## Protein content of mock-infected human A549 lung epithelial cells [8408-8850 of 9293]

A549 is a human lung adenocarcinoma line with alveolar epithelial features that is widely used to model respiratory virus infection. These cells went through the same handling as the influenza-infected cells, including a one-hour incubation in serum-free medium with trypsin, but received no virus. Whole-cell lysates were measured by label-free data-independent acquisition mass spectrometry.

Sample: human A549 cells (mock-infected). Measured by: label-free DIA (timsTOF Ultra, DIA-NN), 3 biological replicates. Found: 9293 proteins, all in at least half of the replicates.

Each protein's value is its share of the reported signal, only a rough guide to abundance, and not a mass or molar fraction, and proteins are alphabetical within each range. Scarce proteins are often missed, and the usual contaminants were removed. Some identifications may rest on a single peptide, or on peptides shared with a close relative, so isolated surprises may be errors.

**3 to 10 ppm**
gene	protein_name
ABCC10	ATP-binding cassette sub-family C member 10
AHI1	Jouberin
ALDH3B2	Aldehyde dehydrogenase family 3 member B2
ALX1	ALX homeobox protein 1
ANKRD13D	Ankyrin repeat domain-containing protein 13D
ANKRD44	Serine/threonine-protein phosphatase 6 regulatory ankyrin repeat subunit B
ARHGAP22	Rho GTPase-activating protein 22
ARHGAP44	Rho GTPase-activating protein 44
ARHGEF5	Rho guanine nucleotide exchange factor 5
ATP7B	Copper-transporting ATPase 2
BAHCC1	BAH and coiled-coil domain-containing protein 1
BARD1	BRCA1-associated RING domain protein 1
BDP1	Transcription factor TFIIIB component B'' homolog
BEND7	BEN domain-containing protein 7
BLZF1	Golgin-45
BRD9	Bromodomain-containing protein 9
C1orf74	UPF0739 protein C1orf74
C1QTNF1	Complement C1q tumor necrosis factor-related protein 1
C1R	Complement C1r subcomponent
CACNG6	Voltage-dependent calcium channel gamma-6 subunit
CAND2	Cullin-associated NEDD8-dissociated protein 2
CASP1	Caspase-1
CD40	Tumor necrosis factor receptor superfamily member 5
CENPL	Centromere protein L
CEP162	Centrosomal protein of 162 kDa
CEP72	Centrosomal protein of 72 kDa
CES2	Cocaine esterase
CGNL1	Cingulin-like protein 1
CHST10	Carbohydrate sulfotransferase 10
CLDN1	Claudin-1
CLK2	Dual specificity protein kinase CLK2
COL6A2	Collagen alpha-2(VI) chain
COQ7	NADPH-dependent 3-demethoxyubiquinone 3-hydroxylase, mitochondrial
CRY2	Cryptochrome-2
CRYAB	Alpha-crystallin B chain
CSGALNACT2	Chondroitin sulfate N-acetylgalactosaminyltransferase 2
CYB561D2	Transmembrane reductase CYB561D2
CYRIA	CYFIP-related Rac1 interactor A
DCBLD1	Discoidin, CUB and LCCL domain-containing protein 1
DET1	DET1 homolog
DGKZ	Diacylglycerol kinase zeta
DKK3	Dickkopf-related protein 3
DNAAF9	Dynein axonemal assembly factor 9
DSC2	Desmocollin-2
DUSP14	Dual specificity protein phosphatase 14
DYRK2	Dual specificity tyrosine-phosphorylation-regulated kinase 2
EFHD1	EF-hand domain-containing protein D1
EGR1	Early growth response protein 1
ENPEP	Glutamyl aminopeptidase
EPHA7	Ephrin type-A receptor 7
EPHB3	Ephrin type-B receptor 3
ETAA1	Ewing's tumor-associated antigen 1
ETV3	ETS translocation variant 3
EVI2B	Protein EVI2B
EVL	Ena/VASP-like protein
EXO1	Exonuclease 1
FANCB	Fanconi anemia group B protein
FBLN1	Fibulin-1
FBXO42	F-box only protein 42
FGL1	Fibrinogen-like protein 1
FMNL3	Formin-like protein 3
FRMD5	FERM domain-containing protein 5
FSTL4	Follistatin-related protein 4
FZD7	Frizzled-7
GALNT18	Polypeptide N-acetylgalactosaminyltransferase 18
GALNT6	Polypeptide N-acetylgalactosaminyltransferase 6
GINM1	Glycoprotein integral membrane protein 1
GLMP	Glycosylated lysosomal membrane protein
GPATCH2L	G patch domain-containing protein 2-like
GTF2A2	Transcription initiation factor IIA subunit 2
GTPBP2	GTP-binding protein 2
HACE1	E3 ubiquitin-protein ligase HACE1
HDAC5	Histone deacetylase 5
HECW2	E3 ubiquitin-protein ligase HECW2
HERC3	Probable E3 ubiquitin-protein ligase HERC3
HMGXB3	HMG domain-containing protein 3
HNMT	Histamine N-methyltransferase
HSD17B14	L-fucose dehydrogenase
HSPA12B	Heat shock 70 kDa protein 12B
INIP	SOSS complex subunit C
IP6K2	Inositol hexakisphosphate kinase 2
IRF7	Interferon regulatory factor 7
ITPKB	Inositol-trisphosphate 3-kinase B
ITPRIPL2	Inositol 1,4,5-trisphosphate receptor-interacting protein-like 2
JMJD4	2-oxoglutarate and iron-dependent oxygenase JMJD4
KATNBL1	KATNB1-like protein 1
KCNJ12	ATP-sensitive inward rectifier potassium channel 12
KCNMA1	Calcium-activated potassium channel subunit alpha-1
KCTD2	BTB/POZ domain-containing protein KCTD2
KCTD6	BTB/POZ domain-containing protein KCTD6
KICS2	KICSTOR subunit 2
KLF10	Krueppel-like factor 10
KLHL21	Kelch-like protein 21
LCORL	Ligand-dependent nuclear receptor corepressor-like protein
LGALS9	Galectin-9
LMBR1	Limb region 1 protein homolog
LRP10	Low-density lipoprotein receptor-related protein 10
MACIR	Macrophage immunometabolism regulator
MAP3K1	Mitogen-activated protein kinase kinase kinase 1
MAP3K11	Mitogen-activated protein kinase kinase kinase 11
MAP3K3	Mitogen-activated protein kinase kinase kinase 3
MAPK12	Mitogen-activated protein kinase 12
MARK1	Serine/threonine-protein kinase MARK1
MBTD1	MBT domain-containing protein 1
MCC	Colorectal mutant cancer protein
MED9	Mediator of RNA polymerase II transcription subunit 9
METAP1D	Methionine aminopeptidase 1D, mitochondrial
MEX3C	RNA-binding E3 ubiquitin-protein ligase MEX3C
MINDY1	Ubiquitin carboxyl-terminal hydrolase MINDY-1
MIS18A	Protein Mis18-alpha
MNX1	Motor neuron and pancreas homeobox protein 1
MRFAP1L1	MORF4 family-associated protein 1-like 1
MTRF1L	Peptide chain release factor 1-like, mitochondrial
MYC	Myc proto-oncogene protein
MYSM1	Deubiquitinase MYSM1
NEIL3	Endonuclease 8-like 3
NPHP3	Nephrocystin-3
NUAK1	NUAK family SNF1-like kinase 1
PANX1	Pannexin-1
PCSK9	Proprotein convertase subtilisin/kexin type 9
PDSS1	All trans-polyprenyl-diphosphate synthase PDSS1
PELI2	E3 ubiquitin-protein ligase pellino homolog 2
PER1	Period circadian protein homolog 1
PEX11G	Peroxisomal membrane protein 11C
PEX7	Peroxisomal targeting signal 2 receptor
PIAS2	E3 SUMO-protein ligase PIAS2
PJA1	E3 ubiquitin-protein ligase Praja-1
PLCB1	1-phosphatidylinositol 4,5-bisphosphate phosphodiesterase beta-1
PLEK2	Pleckstrin-2
PLXNA2	Plexin-A2
PPM1L	Protein phosphatase 1L
PRDM10	PR domain zinc finger protein 10
PRR11	Proline-rich protein 11
PSMG3	Proteasome assembly chaperone 3
PTK7	Inactive tyrosine-protein kinase 7
RAD51AP1	RAD51-associated protein 1
RASGRF2	Ras-specific guanine nucleotide-releasing factor 2
RASSF9	Ras association domain-containing protein 9
RCN3	Reticulocalbin-3
RESF1	Retroelement silencing factor 1
RFXANK	DNA-binding protein RFXANK
RTN4RL2	Reticulon-4 receptor-like 2
RXYLT1	Ribitol-5-phosphate xylosyltransferase 1
SAPCD2	Suppressor APC domain-containing protein 2
SCAMP4	Secretory carrier-associated membrane protein 4
SCARA3	Scavenger receptor class A member 3
SCARA5	Scavenger receptor class A member 5
SDK1	Protein sidekick-1
SEC61G	Protein transport protein Sec61 subunit gamma
SENP7	Sentrin-specific protease 7
SIK2	Serine/threonine-protein kinase SIK2
SIPA1L2	Signal-induced proliferation-associated 1-like protein 2
SIVA1	Apoptosis regulatory protein Siva
SKP2	S-phase kinase-associated protein 2
SLC22A5	Organic cation/carnitine transporter 2
SLC25A33	Solute carrier family 25 member 33
SLC39A11	Zinc transporter ZIP11
SLC41A2	Solute carrier family 41 member 2
SLC46A3	Lysosomal proton-coupled steroid conjugate and bile acid symporter SLC46A3
SLFN13	Schlafen family member 13
SLX4IP	Protein SLX4IP
SMIM8	Small integral membrane protein 8
SNAPC2	snRNA-activating protein complex subunit 2
SNAPC3	snRNA-activating protein complex subunit 3
SNX10	Sorting nexin-10
SNX25	Sorting nexin-25
SOX13	Transcription factor SOX-13
SP110	Sp110 nuclear body protein
SP9	Transcription factor Sp9
SPDEF	SAM pointed domain-containing Ets transcription factor
SPIDR	DNA repair-scaffolding protein
SPIN2B	Spindlin-2B
SPPL2B	Signal peptide peptidase-like 2B
SPPL3	Signal peptide peptidase-like 3
SPRED2	Sprouty-related, EVH1 domain-containing protein 2
SPRYD3	SPRY domain-containing protein 3
ST8SIA4	CMP-N-acetylneuraminate-poly-alpha-2,8-sialyltransferase
STK17B	Serine/threonine-protein kinase 17B
STK35	Serine/threonine-protein kinase 35
STOX2	Storkhead-box protein 2
SULF2	Extracellular sulfatase Sulf-2
SUPT3H	Transcription initiation protein SPT3 homolog
SYS1	Protein SYS1 homolog
TAPBP	Tapasin
TBC1D22B	TBC1 domain family member 22B
TCTN2	Tectonic-2
TENM3	Teneurin-3
TERF1	Telomeric repeat-binding factor 1
TFDP2	Transcription factor Dp-2
THY1	Thy-1 membrane glycoprotein
TIMM17A	Mitochondrial import inner membrane translocase subunit Tim17-A
TMCO3	Transmembrane and coiled-coil domain-containing protein 3
TMEM92	Transmembrane protein 92
TP53	Cellular tumor antigen p53
TPST1	Protein-tyrosine sulfotransferase 1
TRAK2	Trafficking kinesin-binding protein 2
TRANK1	TPR and ankyrin repeat-containing protein 1
TRAPPC14	Trafficking protein particle complex subunit 14
TRMT12	tRNA wybutosine-synthesizing protein 2 homolog
UBN2	Ubinuclein-2
UGT8	2-hydroxyacylsphingosine 1-beta-galactosyltransferase
USP12	Ubiquitin carboxyl-terminal hydrolase 12
VCPKMT	Protein N-lysine methyltransferase METTL21D
YOD1	Ubiquitin thioesterase OTU1
ZBTB7A	Zinc finger and BTB domain-containing protein 7A
ZBTB9	Zinc finger and BTB domain-containing protein 9
ZC3H10	Zinc finger CCCH domain-containing protein 10
ZC3H6	Zinc finger CCCH domain-containing protein 6
ZDHHC2	Palmitoyltransferase ZDHHC2
ZNF317	Zinc finger protein 317
ZNF484	Zinc finger protein 484
ZNF516	Zinc finger protein 516
ZNF526	Zinc finger protein 526
ZNF552	Zinc finger protein 552
ZNF587	Zinc finger protein 587
ZNF597	Zinc finger protein 597
ZNF672	Zinc finger protein 672
ZNF732	Zinc finger protein 732
ZNF777	Zinc finger protein 777
ZNRF1	E3 ubiquitin-protein ligase ZNRF1
ZSWIM6	Zinc finger SWIM domain-containing protein 6

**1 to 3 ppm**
gene	protein
ABHD5	1-acylglycerol-3-phosphate O-acyltransferase ABHD5
ABTB1	Ankyrin repeat and BTB/POZ domain-containing protein 1
ADARB1	Double-stranded RNA-specific editase 1
ADCK2	Uncharacterized aarF domain-containing protein kinase 2
AKAP5	A-kinase anchor protein 5
AKIP1	A-kinase-interacting protein 1
AKNA	Microtubule organization protein AKNA
ALDH1A2	Retinal dehydrogenase 2
ALG1L2	Putative glycosyltransferase ALG1L2
ALKBH8	tRNA (carboxymethyluridine(34)-5-O)-methyltransferase ALKBH8
ALS2CL	ALS2 C-terminal-like protein
ANKH	Mineralization regulator ANKH
ARHGAP42	Rho GTPase-activating protein 42
ATOSA	Atos homolog protein A
ATXN7	Ataxin-7
B4GALT3	Beta-1,4-galactosyltransferase 3
BCDIN3D	RNA 5'-monophosphate methyltransferase
BTRC	F-box/WD repeat-containing protein 1A
C16orf87	UPF0547 protein C16orf87
C2CD2L	Phospholipid transfer protein C2CD2L
C2orf42	Uncharacterized protein C2orf42
CBY1	Protein chibby homolog 1
CCDC61	Centrosomal protein CCDC61
CCDC73	Coiled-coil domain-containing protein 73
CCSAP	Centriole, cilia and spindle-associated protein
CDK19	Cyclin-dependent kinase 19
CENATAC	Centrosomal AT-AC splicing factor
CENPI	Centromere protein I
CEP20	Centrosomal protein 20
CEP83	Centrosomal protein of 83 kDa
CFB	Complement factor B
CGREF1	Cell growth regulator with EF hand domain protein 1
CHIC1	Cysteine-rich hydrophobic domain-containing protein 1
CHKB	Choline/ethanolamine kinase
CHST12	Carbohydrate sulfotransferase 12
CNTNAP3B	Contactin-associated protein-like 3B
COBL	Protein cordon-bleu
COCH	Cochlin
CORO2B	Coronin-2B
CRAMP1	Protein cramped-like
CREM	cAMP-responsive element modulator
CTDSP2	Carboxy-terminal domain RNA polymerase II polypeptide A small phosphatase 2
CTSO	Cathepsin O
DDX12P	Putative ATP-dependent DNA helicase DDX12
DEAF1	Deformed epidermal autoregulatory factor 1 homolog
DEPDC1B	DEP domain-containing protein 1B
DNAJC24	DnaJ homolog subfamily C member 24
DOP1A	Protein DOP1A
DSE	Dermatan-sulfate epimerase
ECHDC3	Enoyl-CoA hydratase domain-containing protein 3, mitochondrial
EEF2KMT	Protein-lysine N-methyltransferase EEF2KMT
ELAC1	Zinc phosphodiesterase ELAC protein 1
ENTR1	Endosome-associated-trafficking regulator 1
EPHA4	Ephrin type-A receptor 4
EPS8L3	Epidermal growth factor receptor kinase substrate 8-like protein 3
ETFBKMT	Electron transfer flavoprotein beta subunit lysine methyltransferase
EVA1C	Protein eva-1 homolog C
FAAP24	Fanconi anemia core complex-associated protein 24
FAHD2B	Oxaloacetate tautomerase FAHD2B, mitochondrial
FAM171A1	Protein FAM171A1
FAM174A	Membrane protein FAM174A
FAM50B	Protein FAM50B
FHOD3	FH1/FH2 domain-containing protein 3
FICD	Protein adenylyltransferase FICD
FMN2	Formin-2
FRMD4B	FERM domain-containing protein 4B
FSBP	Fibrinogen silencer-binding protein
FSIP1	Fibrous sheath-interacting protein 1
FSTL3	Follistatin-related protein 3
GMPR	GMP reductase 1
GNAZ	Guanine nucleotide-binding protein G(z) subunit alpha
GNG10	Guanine nucleotide-binding protein G(I)/G(S)/G(O) subunit gamma-10
GRAMD2B	GRAM domain-containing protein 2B
GRK5	G protein-coupled receptor kinase 5
GSTA2	Glutathione S-transferase A2
GSTA4	Glutathione S-transferase A4
HERC6	Probable E3 ubiquitin-protein ligase HERC6
HMGCR	3-hydroxy-3-methylglutaryl-coenzyme A reductase
HNF4A	Hepatocyte nuclear factor 4-alpha
HOXC9	Homeobox protein Hox-C9
HSD3B7	3 beta-hydroxysteroid dehydrogenase type 7
IFRD1	Interferon-related developmental regulator 1
IMMP1L	Mitochondrial inner membrane protease subunit 1
INO80D	INO80 complex subunit D
JAG1	Protein jagged-1
JARID2	Protein Jumonji
JMJD7	Bifunctional peptidase and (3S)-lysyl hydroxylase JMJD7
JRKL	Jerky protein homolog-like
KCTD7	BTB/POZ domain-containing protein KCTD7
KDM6B	Lysine-specific demethylase 6B
KLRG2	Killer cell lectin-like receptor subfamily G member 2
LACC1	Purine nucleoside phosphorylase LACC1
LARGE1	Xylosyl- and glucuronyltransferase LARGE1
LATS2	Serine/threonine-protein kinase LATS2
LDOC1	Protein LDOC1
LNX2	Ligand of Numb protein X 2
LRRC28	Leucine-rich repeat-containing protein 28
LRRC45	Leucine-rich repeat-containing protein 45
MAL2	Protein MAL2
MAP3K12	Mitogen-activated protein kinase kinase kinase 12
MAP3K5	Mitogen-activated protein kinase kinase kinase 5
MAST3	Microtubule-associated serine/threonine-protein kinase 3
MCOLN1	Mucolipin-1
MDM2	E3 ubiquitin-protein ligase Mdm2
MED31	Mediator of RNA polymerase II transcription subunit 31
METTL22	Methyltransferase-like protein 22
MFSD14B	Hippocampus abundant transcript-like protein 1
MGAT5	Alpha-1,6-mannosylglycoprotein 6-beta-N-acetylglucosaminyltransferase A
MLLT6	Protein AF-17
MMP15	Matrix metalloproteinase-15
MREG	Melanoregulin
MTMR11	Myotubularin-related protein 11
MTRFR	Mitochondrial translation release factor in rescue
NAB1	NGFI-A-binding protein 1
NAPRT	Nicotinate phosphoribosyltransferase
NCBP2AS2	Protein NCBP2AS2
NCR3LG1	Natural cytotoxicity triggering receptor 3 ligand 1
NDOR1	NADPH-dependent diflavin oxidoreductase 1
NEK3	Serine/threonine-protein kinase Nek3
NEK8	Serine/threonine-protein kinase Nek8
NFIX	Nuclear factor 1 X-type
NFKBIL1	NF-kappa-B inhibitor-like protein 1
NID2	Nidogen-2
NIPA2	Magnesium transporter NIPA2
NMNAT3	Nicotinamide/nicotinic acid mononucleotide adenylyltransferase 3
NOVA2	RNA-binding protein Nova-2
NPHP1	Nephrocystin-1
NPHP4	Nephrocystin-4
NPRL2	GATOR1 complex protein NPRL2
NR4A2	Nuclear receptor subfamily 4 group A member 2
NUDT22	Uridine diphosphate glucose pyrophosphatase NUDT22
PCSK1N	ProSAAS
PDK1	[Pyruvate dehydrogenase (acetyl-transferring)] kinase isozyme 1, mitochondrial
PDP2	[Pyruvate dehydrogenase [acetyl-transferring]]-phosphatase 2, mitochondrial
PIK3R3	Phosphatidylinositol 3-kinase regulatory subunit gamma
PLSCR4	Phospholipid scramblase 4
PPP1R3B	Protein phosphatase 1 regulatory subunit 3B
PRDM11	PR domain-containing protein 11
PRIMPOL	DNA-directed primase/polymerase protein
PRRT1B	Proline rich transmembrane protein 1B
PTPRU	Receptor-type tyrosine-protein phosphatase U
PUSL1	tRNA pseudouridine synthase-like 1
RAB20	Ras-related protein Rab-20
RAB36	Ras-related protein Rab-36
RAD51B	DNA repair protein RAD51 homolog 2
RAD52	DNA repair protein RAD52 homolog
RFNG	Beta-1,3-N-acetylglucosaminyltransferase radical fringe
RHOQ	Rho-related GTP-binding protein RhoQ
RIMKLB	Beta-citrylglutamate synthase B
RMND5B	E3 ubiquitin-protein transferase RMND5B
RNF138	E3 ubiquitin-protein ligase RNF138
RNFT1	E3 ubiquitin-protein ligase RNFT1
RRAD	GTP-binding protein RAD
RTEL1	Regulator of telomere elongation helicase 1
RWDD3	RWD domain-containing protein 3
SAMD9L	Sterile alpha motif domain-containing protein 9-like
SCIN	Scinderin
SELENOK	Selenoprotein K
SGO2	Shugoshin 2
SH3TC1	SH3 domain and tetratricopeptide repeat-containing protein 1
SLC1A3	Excitatory amino acid transporter 1
SLC25A37	Mitoferrin-1
SLC25A38	Mitochondrial glycine transporter
SLC26A11	Sodium-independent sulfate anion transporter
SLC2A8	Solute carrier family 2, facilitated glucose transporter member 8
SLC35C2	Solute carrier family 35 member C2
SLC8A2	Sodium/calcium exchanger 2
SLITRK6	SLIT and NTRK-like protein 6
SMARCA4	SWI/SNF-related matrix-associated actin-dependent regulator of chromatin subfamily A member 4
SMIM13	Small integral membrane protein 13
SNPH	Syntaphilin
SNURF	SNRPN upstream reading frame protein
SOX4	Transcription factor SOX-4
SPA17	Sperm surface protein Sp17
SPRTN	DNA-dependent metalloprotease SPRTN
SRSF8	Serine/arginine-rich splicing factor 8
STK16	Serine/threonine-protein kinase 16
STOML3	Stomatin-like protein 3
SWI5	DNA repair protein SWI5 homolog
TANGO2	Transport and Golgi organization protein 2 homolog
TCAF2	TRPM8 channel-associated factor 2
TCEAL8	Transcription elongation factor A protein-like 8
TCF7L2	Transcription factor 7-like 2
TCHP	Trichoplein keratin filament-binding protein
TCIM	Transcriptional and immune response regulator
TEAD4	Transcriptional enhancer factor TEF-3
TFPI	Tissue factor pathway inhibitor
THAP4	Peroxynitrite isomerase THAP4
TLR1	Toll-like receptor 1
TMEM131L	Transmembrane protein 131-like
TMEM143	Transmembrane protein 143
TMEM14C	Transmembrane protein 14C
TMEM156	Transmembrane protein 156
TMEM185B	Transmembrane protein 185B
TNFRSF21	Tumor necrosis factor receptor superfamily member 21
TPST2	Protein-tyrosine sulfotransferase 2
TRAF1	TNF receptor-associated factor 1
TRAPPC6A	Trafficking protein particle complex subunit 6A
TRDMT1	tRNA (cytosine(38)-C(5))-methyltransferase
TRIM2	Tripartite motif-containing protein 2
TRIM7	E3 ubiquitin-protein ligase TRIM7
TRIM9	E3 ubiquitin-protein ligase TRIM9
TRMO	tRNA (adenine(37)-N6)-methyltransferase
TTLL5	Tubulin polyglutamylase TTLL5
TUSC1	Tumor suppressor candidate gene 1 protein
UBE2E3	Ubiquitin-conjugating enzyme E2 E3
UGT2B15	UDP-glucuronosyltransferase 2B15
UPK1B	Uroplakin-1b
USP20	Ubiquitin carboxyl-terminal hydrolase 20
VAMP1	Vesicle-associated membrane protein 1
VEPH1	Ventricular zone-expressed PH domain-containing protein homolog 1
VGLL4	Transcription cofactor vestigial-like protein 4
WHR1	Winged helix repair factor 1
YDJC	Carbohydrate deacetylase
ZBTB43	Zinc finger and BTB domain-containing protein 43
ZBTB45	Zinc finger and BTB domain-containing protein 45
ZNF180	Zinc finger protein 180
ZNF267	Zinc finger protein 267
ZNF398	Zinc finger protein 398
ZNF480	Zinc finger protein 480
ZNF568	Zinc finger protein 568
ZRSR2P1	U2 small nuclear ribonucleoprotein auxiliary factor 35 kDa subunit-related protein 1